**MUC6, Mucin-6 in Homo sapiens**

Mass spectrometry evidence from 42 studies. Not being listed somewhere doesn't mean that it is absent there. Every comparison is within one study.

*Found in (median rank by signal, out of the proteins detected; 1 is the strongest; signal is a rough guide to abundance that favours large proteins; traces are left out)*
- semen  no. 14 of 720 (1 study)
- seminal plasma  no. 7 of 140 (1 study)
- seminal vesicle  no. 140 of 1800 (1 study)
- uterine fluid  no. 250 of 2400 (1 study)
- feces  no. 150 of 610 (1 study)
- LS180 cells  no. 640 of 11000 (1 study)
- stool  no. 130 of 370 (1 study)
- sperm  no. 450 of 4000 (7 studies, 110 to 2300)
- bile duct  no. 420 of 880 (1 study)
- RERF-LC-KJ cells  no. 820 of 3300 (1 study)
- esophagus  no. 1100 of 4700 (2 studies, 260 to 1800)
- intestinal organoids  no. 590 of 1200 (2 studies, 38 to 1100)
- bile  no. 840 of 2000 (2 studies, 750 to 930)
- ovarian tumor  no. 1500 of 6400 (1 study)
- municipal wastewater influent (microbial community with Homo sapiens)  no. 1900 of 9000 (1 study)
- urine  no. 620 of 970 (3 studies, 140 to 1600)
- bronchoalveolar lavage fluid  no. 920 of 2000 (1 study)
- amniotic fluid  no. 1100 of 1700 (2 studies, 1100 to 1200)
- pancreatic tumor epithelium  no. 1800 of 3200 (1 study)
- BT-474 cells  no. 3000 of 8000 (2 studies, 2700 to 3400)
- LS174T cells  no. 3200 of 6000 (1 study)
- pancreatic stroma  no. 3400 of 5300 (1 study)
- colon organoids  no. 4000 of 6800 (1 study)
- exocrine pancreas parenchyma  no. 4100 of 5900 (1 study)
- HCT116 cells  no. 6800 of 11000 (1 study)
- Huh7 cells  no. 6800 of 11000 (1 study)
- SK-MEL-28 cells  no. 7400 of 11000 (1 study)

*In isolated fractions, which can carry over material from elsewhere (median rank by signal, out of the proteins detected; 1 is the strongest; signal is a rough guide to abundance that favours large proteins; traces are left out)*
- seminal plasma, extracellular vesicles  no. 11 of 720 (1 study)
- amniotic fluid, extracellular vesicles  no. 540 of 3400 (3 studies, 420 to 800)

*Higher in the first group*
- microdissected parenchymal regions of pancreas from pancreatic ductal adenocarcinoma patients; neoplastic parenchyma vs histologically healthy acinar parenchyma: 16-fold (n=9)
- human jejunal enteroids derived from adult stem cells; basal-out suspension culture vs Matrigel culture, both in differentiation medium for 6 days: 36-fold (n=4)

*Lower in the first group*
- surgically resected breast tissue from patients with triple-negative breast cancer; triple-negative breast tumor vs matched adjacent non-tumor tissue: 6.7-fold (n=9)